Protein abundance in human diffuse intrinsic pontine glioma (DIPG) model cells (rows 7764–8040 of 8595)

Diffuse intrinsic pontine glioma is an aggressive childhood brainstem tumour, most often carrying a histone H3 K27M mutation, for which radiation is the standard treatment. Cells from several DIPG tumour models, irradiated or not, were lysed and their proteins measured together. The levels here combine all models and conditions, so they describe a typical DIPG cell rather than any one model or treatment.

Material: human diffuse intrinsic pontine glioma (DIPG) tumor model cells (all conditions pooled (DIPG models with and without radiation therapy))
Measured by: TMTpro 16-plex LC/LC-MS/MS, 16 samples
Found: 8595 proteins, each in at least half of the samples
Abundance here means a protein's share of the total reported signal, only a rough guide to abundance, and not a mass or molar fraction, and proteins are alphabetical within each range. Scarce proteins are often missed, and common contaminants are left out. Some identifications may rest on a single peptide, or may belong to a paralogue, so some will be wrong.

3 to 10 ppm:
E2A/HLF fusion protein (A0A4Y5R8X2)
ATP-binding cassette sub-family D member 2 (ABCD2)
tRNA-specific adenosine deaminase 1 (ADAT1)
AF4/FMR2 family member 1 (AFF1)
AFG2-interacting ribosome maturation factor (AIRIM)
AKT-interacting protein (AKTIP)
Angiopoietin-1 (ANGPT1)
Ankyrin repeat domain-containing protein 16 (ANKRD16)
Rho GTPase-activating protein 32 (ARHGAP32)
Rho guanine nucleotide exchange factor 9 (ARHGEF9)
cAMP-regulated phosphoprotein 21 (ARPP21)
Putative Polycomb group protein ASXL2 (ASXL2)
Polyamine-transporting ATPase 13A3 (ATP13A3)
Phospholipid-transporting ATPase IA (ATP8A1)
Ataxin-7 (ATXN7)
cDNA FLJ59535, highly similar to Homo sapiens CaM kinase-like vesicle-associated (CAMKV), mRNA (B4DIG8)
G protein-coupled receptor kinase (B4DPB3)
EPC1/ASXL2b fusion protein (B8XCX8)
B-cell lymphoma 3 protein (BCL3)
B-cell lymphoma 6 protein (BCL6)
B-cell CLL/lymphoma 9 protein (BCL9)
BEN domain-containing protein 7 (BEND7)
Bridge-like lipid transfer protein family member 1 (BLTP1)
Golgin-45 (BLZF1)
BTB/POZ domain-containing protein 9 (BTBD9)
UPF0547 protein C16orf87 (C16orf87)
C2 domain-containing protein 2 (C2CD2)
Phospholipid transfer protein C2CD2L (C2CD2L)
Carbonic anhydrase 9 (CA9)
Calcium channel flower homolog (CACFD1)
Chromobox protein homolog 6 (CBX6)
Coiled-coil domain-containing protein 71 (CCDC71)
Coiled-coil domain-containing protein 80 (CCDC80)
CCN family member 2 (CCN2)
Cell division cycle-associated protein 7 (CDCA7)
Cadherin EGF LAG seven-pass G-type receptor 2 (CELSR2)
Centrosomal AT-AC splicing factor (CENATAC)
Histone H3-like centromeric protein A (CENPA)
Centrosomal protein of 57 kDa (CEP57)
Centrosomal protein of 63 kDa (CEP63)
Cilia- and flagella-associated protein 410 (CFAP410)
Cilia- and flagella-associated protein 418 (CFAP418)
Cyclic GMP-AMP synthase (CGAS)
Chondroitin sulfate glucuronyltransferase (CHPF2)
MHC class II transactivator (CIITA)
UMP-CMP kinase 2, mitochondrial (CMPK2)
CKLF-like MARVEL transmembrane domain-containing protein 3 (CMTM3)
CKLF-like MARVEL transmembrane domain-containing protein 5 (CMTM5)
Cytochrome c oxidase assembly factor 4 homolog, mitochondrial (COA4)
Coordinator of PRMT5 and differentiation stimulator (COPRS)
Centrosomal P4.1-associated protein (CPAP)
Cryptochrome-1 (CRY1)
Chondroitin sulfate N-acetylgalactosaminyltransferase 2 (CSGALNACT2)
CYR61 protein (CYR61)
Protein DBF4 homolog A (DBF4)
DCN1-like protein 4 (DCUN1D4)
DENN domain-containing protein 11 (DENND11)
GATOR complex protein DEPDC5 (DEPDC5)
Diacylglycerol kinase delta (DGKD)
Diacylglycerol kinase iota (DGKI)
Dehydrodolichyl diphosphate synthase complex subunit DHDDS (DHDDS)
Disrupted in schizophrenia 1 protein (DISC1)
GrpE protein homolog (DKFZp451C205)
Dickkopf-related protein 3 (DKK3)
Distal membrane-arm assembly complex protein 1 (DMAC1)
Double C2-like domain-containing protein alpha (DOC2A)
Desmoglein-2 (DSG2)
Transcription factor E2F5 (E2F5)
Transcription factor E4F1 (E4F1)
Evolutionarily conserved signaling intermediate in Toll pathway, mitochondrial (ECSIT)
Erythroid differentiation-related factor 1 (EDRF1)
EEIG family member 2 (EEIG2)
ETS-related transcription factor Elf-1 (ELF1)
Endoglin (ENG)
EGF domain-specific O-linked N-acetylglucosamine transferase (EOGT)
Mammalian ependymin-related protein 1 (EPDR1)
ERO1-like protein beta (ERO1B)
Electron transfer flavoprotein regulatory factor 1 (ETFRF1)
Protein C-ets-1 (ETS1)
Protein lifeguard 2 (FAIM2)
Leucine repeat adapter protein 25 (FAM89B)
Protocadherin Fat 3 (FAT3)
F-box only protein 28 (FBXO28)
F-box only protein 4 (FBXO4)
Fibroblast growth factor receptor 1 (FGFR1)
FHF complex subunit HOOK-interacting protein 1B (FHIP1B)
FHF complex subunit HOOK-interacting protein 2B (FHIP2B)
FH1/FH2 domain-containing protein 3 (FHOD3)
Folliculin (FLCN)
Forkhead box protein O1 (FOXO1)
PDZ domain-containing protein GIPC3 (GIPC3)
EKC/KEOPS complex subunit GON7 (GON7)
Integral membrane protein GPR180 (GPR180)
Glutamate receptor-interacting protein 1 (GRIP1)
Guanylate cyclase soluble subunit alpha-1 (GUCY1A1)
HEAT repeat-containing protein 5A (HEATR5A)
Protein HEG homolog 1 (HEG1)
Hedgehog-interacting protein (HHIP)
Homeodomain-interacting protein kinase 1 (HIPK1)
DNA-binding protein inhibitor ID-1 (ID1)
Probable gluconokinase (IDNK)
Interferon-induced transmembrane protein 3 (IFITM3)
Intraflagellar transport protein 56 (IFT56)
Interleukin-6 receptor subunit beta (IL6ST)
Protein ILRUN (ILRUN)
INO80 complex subunit C (INO80C)
KICSTOR complex protein ITFG2 (ITFG2)
Integrin beta-1-binding protein 1 (ITGB1BP1)
Janus kinase and microtubule-interacting protein 2 (JAKMIP2)
Protein Jumonji (JARID2)
Histone acetyltransferase KAT5 (KAT5)
KATNB1-like protein 1 (KATNBL1)
A-type voltage-gated potassium channel KCND2 (KCND2)
BTB/POZ domain-containing protein KCTD7 (KCTD7)
Lysine-specific demethylase 4C (KDM4C)
KHK_27309974_349aa_0
Protein TALPID3 (KIAA0586)
Kinesin-like protein KIF6 (KIF6)
Kelch-like protein 18 (KLHL18)
Kelch-like protein 22 (KLHL22)
Inactive histone-lysine N-methyltransferase 2E (KMT2E)
Keratin, type I cytoskeletal 18 (KRT18)
Ligand-dependent corepressor (LCOR)
Low density lipoprotein receptor adapter protein 1 (LDLRAP1)
Protein lin-7 homolog B (LIN7B)
Lysophosphatidic acid receptor 1 (LPAR1)
Leucine-rich repeat and calponin homology domain-containing protein 4 (LRCH4)
Low-density lipoprotein receptor-related protein 10 (LRP10)
Lymphocyte antigen 75 (LY75)
Mastermind-like protein 1 (MAML1)
Epididymis-specific alpha-mannosidase (MAN2B2)
Ensconsin (MAP7)
N6-Methyl-AMP deaminase (MAPDA)
E3 ubiquitin-protein ligase MARCHF7 (MARCHF7)
MAU2 chromatid cohesion factor homolog (MAU2)
MAP3K12-binding inhibitory protein 1 (MBIP)
MAPK regulated corepressor interacting protein 2 (MCRIP2)
Nuclear protein MDM1 (MDM1)
Melanotransferrin (MELTF)
[F-actin]-monooxygenase MICAL2 (MICAL2)
Mid1-interacting protein 1 (MID1IP1)
Mesoderm induction early response protein 2 (MIER2)
Large ribosomal subunit protein mL66 (MRPS18A)
Macrophage-stimulating protein receptor (MST1R)
Mucin 5AC, oligomeric mucus/gel-forming (MUC5AC)
Multivesicular body subunit 12B (MVB12B)
NAD kinase (NADK)
Neurobeachin-like protein 2 (NBEAL2)
Neural cell adhesion molecule 2 (NCAM2)
Natural cytotoxicity triggering receptor 3 ligand 1 (NCR3LG1)
NHS-like protein 2 (NHSL2)
Nuclear receptor-binding protein 2 (NRBP2)
Neuropilin-1 (NRP1)
NudC domain-containing protein 2 (NUDCD2)
Oxysterol-binding protein-related protein 7 (OSBPL7)
P2X purinoceptor 4 (P2RX4)
Transmembrane prolyl 4-hydroxylase (P4HTM)
Protocadherin-7 (PCDH7)
Phosphoglucomutase-like protein 5 (PGM5)
Phosphatase and actin regulator 3 (PHACTR3)
Sesquipedalian-1 (PHETA1)
PHD finger protein 20 (PHF20)
GPI ethanolamine phosphate transferase 1 (PIGN)
E3 ubiquitin-protein ligase Praja-1 (PJA1)
Serine/threonine-protein kinase N3 (PKN3)
Pleckstrin homology domain-containing family A member 3 (PLEKHA3)
Pleckstrin homology domain-containing family A member 6 (PLEKHA6)
POU domain, class 2, transcription factor 2 (POU2F2)
Protein phosphatase 1D (PPM1D)
Protein phosphatase 1 regulatory subunit 37 (PPP1R37)
Neurabin-1 (PPP1R9A)
PR domain zinc finger protein 10 (PRDM10)
Histone-lysine N-methyltransferase PRDM9 (PRDM9)
Protein arginine N-methyltransferase 6 (PRMT6)
Proline and serine-rich protein 2 (PROSER2)
Protein tyrosine phosphatase domain-containing protein 1 (PTPDC1)
Tyrosine-protein phosphatase non-receptor type 14 (PTPN14)
tRNA pseudouridine(38/39) synthase (PUS3)
R3H and coiled-coil domain-containing protein 1 (R3HCC1)
Ras-related protein Rab-20 (RAB20)
Ras-related protein Rab-27B (RAB27B)
Receptor activity-modifying protein 2 (RAMP2)
Ribonucleoprotein PTB-binding 2 (RAVER2)
SCAN-related protein RAZ1 (RAZ1)
ATP-dependent DNA helicase Q4 (RECQL4)
Tumor necrosis factor receptor superfamily member 19L (RELT)
RE1-silencing transcription factor (REST)
DNA repair protein REV1 (REV1)
RNA exonuclease 1 homolog (REXO1)
E3 ubiquitin-protein ligase RFWD3 (RFWD3)
Ral guanine nucleotide dissociation stimulator-like 1 (RGL1)
Rhomboid-related protein 4 (RHBDD1)
Ras and Rab interactor 1 (RIN1)
E3 ubiquitin-protein ligase RNF168 (RNF168)
Roundabout homolog 2 (ROBO2)
RING finger and SPRY domain-containing protein 1 (RSPRY1)
Rhotekin-2 (RTKN2)
Protein S100-A1 (S100A1)
S-adenosylmethionine sensor upstream of mTORC1 (SAMTOR)
Selenide, water dikinase 2 (SEPHS2)
Small EDRK-rich factor 1 (SERF1A)
SH2 domain-containing protein 4A (SH2D4A)
Solute carrier family 12 member 5 (SLC12A5)
Sialin (SLC17A5)
Sodium-coupled neutral amino acid symporter 1 (SLC38A1)
Zinc transporter ZIP1 (SLC39A1)
Anion exchange protein 2 (SLC4A2)
Schlafen family member 11 (SLFN11)
SLIT and NTRK-like protein 3 (SLITRK3)
Small integral membrane protein 15 (SMIM15)
Small integral membrane protein 8 (SMIM8)
Protein-lysine N-methyltransferase SMYD4 (SMYD4)
Snurportin-1 (SNUPN)
Sphingosine kinase 2 (SPHK2)
Testican-2 (SPOCK2)
Speckle-type POZ protein (SPOP)
Protein sprouty homolog 2 (SPRY2)
Spectrin beta chain, non-erythrocytic 5 (SPTBN5)
Sulfiredoxin-1 (SRXN1)
Serine/threonine-protein kinase 36 (STK36)
Syntaxin-binding protein 2 (STXBP2)
Succinyl-CoA:glutarate CoA-transferase (SUGCT)
Syncoilin (SYNC)
Synaptopodin (SYNPO)
Transcription factor 7 (TCF7)
Tubulin epsilon and delta complex protein 1 (TEDC1)
Acyl-coenzyme A thioesterase THEM4 (THEM4)
Transmembrane channel-like protein 7 (TMC7)
Transmembrane protein 135 (TMEM135)
Tumor necrosis factor alpha-induced protein 3 (TNFAIP3)
Tenascin-X (TNXB)
Mitochondrial import receptor subunit TOM40B (TOMM40L)
TRAF3-interacting protein 1 (TRAF3IP1)
TNF receptor-associated factor 5 (TRAF5)
Trafficking kinesin-binding protein 1 (TRAK1)
TP53-regulated inhibitor of apoptosis 1 (TRIAP1)
Tripartite motif-containing protein 67 (TRIM67)
Tsukushi (TSKU)
Tetraspanin-11 (TSPAN11)
Tau-tubulin kinase 1 (TTBK1)
E3 ubiquitin-protein ligase TTC3 (TTC3)
Tetratricopeptide repeat protein 7A (TTC7A)
Protein tweety homolog 2 (TTYH2)
Tubulin delta chain (TUBD1)
Peroxisomal leader peptide-processing protease (TYSND1)
Homo sapiens coiled-coil domain containing 168 (CCDC168), mRNA. (uc001vpm.3)
Regulator of nonsense transcripts 3A (UPF3A)
Ubiquitin carboxyl-terminal hydrolase 37 (USP37)
Versican core protein (VCAN)
Serine/threonine-protein kinase VRK2 (VRK2)
WD repeat-containing protein 53 (WDR53)
WD repeat-containing protein 89 (WDR89)
WAS/WASL-interacting protein family member 3 (WIPF3)
WD repeat domain phosphoinositide-interacting protein 2 (WIPI2)
Protein WWC2 (WWC2)
Zinc finger and BTB domain-containing protein 10 (ZBTB10)
Zinc finger and BTB domain-containing protein 48 (ZBTB48)
Zinc finger and BTB domain-containing protein 7B (ZBTB7B)
Zinc finger CCHC domain-containing protein 7 (ZCCHC7)
AN1-type zinc finger protein 5 (ZFAND5)
Zinc finger protein OZF (ZNF146)
Zinc finger protein 444 (ZNF444)
Zinc finger protein 503 (ZNF503)
Zinc finger protein 525 (ZNF525)
Zinc finger protein 581 (ZNF581)
Zinc finger protein 593 (ZNF593)
Endothelial zinc finger protein induced by tumor necrosis factor alpha (ZNF71)
Zinc finger HIT domain-containing protein 1 (ZNHIT1)
U2 small nuclear ribonucleoprotein auxiliary factor 35 kDa subunit-related protein 2 (ZRSR2)

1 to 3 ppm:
Coiled-coil domain-containing protein 28B (CCDC28B)
Cytoplasmic dynein 2 intermediate chain 1 (DYNC2I1)
Interferon-related developmental regulator 1 (IFRD1)
LGI2_25032477_148aa
Proteasome assembly chaperone 4 (PSMG4)
Ran guanine nucleotide release factor (RANGRF)
Monocarboxylate transporter 2 (SLC16A7)
E3 SUMO-protein ligase ZBED1 (ZBED1)